# Saccharomyces cerevisiae MIX17 (Mitochondrial intermembrane space cysteine motif-containing protein MIX17) [Q03667]

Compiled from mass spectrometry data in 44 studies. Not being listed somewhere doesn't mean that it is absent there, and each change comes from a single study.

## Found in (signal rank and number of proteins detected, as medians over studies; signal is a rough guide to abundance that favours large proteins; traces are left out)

* cultured cells  #1100 of 3400 (32 studies, middle half 800 to 1700)
* colonies  #1000 of 2500 (1 study)
* meiotic cells  #1400 of 2600 (1 study)

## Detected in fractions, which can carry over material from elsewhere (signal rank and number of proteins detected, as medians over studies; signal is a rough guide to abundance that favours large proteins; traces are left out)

* cultured cells, mitochondria  #320 of 2800 (5 studies, 99 to 760)

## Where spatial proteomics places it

* mitochondrion  yeast cells

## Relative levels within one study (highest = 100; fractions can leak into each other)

* fractions of cultured cells: 3,000 g pellet 100, 1,000 g pellet 92, 6,000 g pellet 20

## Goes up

* nocodazole mitotic arrest (90 min) vs early S-phase (30 min) after release from G1 [W303 Saccharomyces cerevisiae cells synchronized in G1 with alpha factor and released]: 2.9-fold (n=3)

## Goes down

* 10 h vs 0 h in sporulation medium [diploid SK1 budding yeast cells]: 1.7-fold (n=3)

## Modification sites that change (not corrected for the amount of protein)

* S12 phosphorylation (Q03667): nitrogen starvation vs exponential growth, wild type [Saccharomyces cerevisiae wild-type cells grown in synthetic dextrose complete medium]: 2.2-fold lower (n=6)
* S14 phosphorylation (Q03667): nitrogen starvation vs exponential growth, wild type [Saccharomyces cerevisiae wild-type cells grown in synthetic dextrose complete medium]: 1.7-fold lower (n=6)
* S23 phosphorylation (Q03667): nitrogen starvation vs exponential growth, wild type [Saccharomyces cerevisiae wild-type cells grown in synthetic dextrose complete medium]: 2.4-fold lower (n=6)
* S41 phosphorylation (Q03667): nitrogen starvation vs exponential growth, wild type [Saccharomyces cerevisiae wild-type cells grown in synthetic dextrose complete medium]: 1.6-fold lower (n=6)
* S8 phosphorylation (Q03667): nocodazole mitotic arrest (90 min) vs early S-phase (30 min) after release from G1 [W303 Saccharomyces cerevisiae cells synchronized in G1 with alpha factor and released]: 1.6-fold higher (n=3)
* S8 phosphorylation (Q03667): nitrogen starvation vs exponential growth, wild type [Saccharomyces cerevisiae wild-type cells grown in synthetic dextrose complete medium]: 6.1-fold lower (n=6)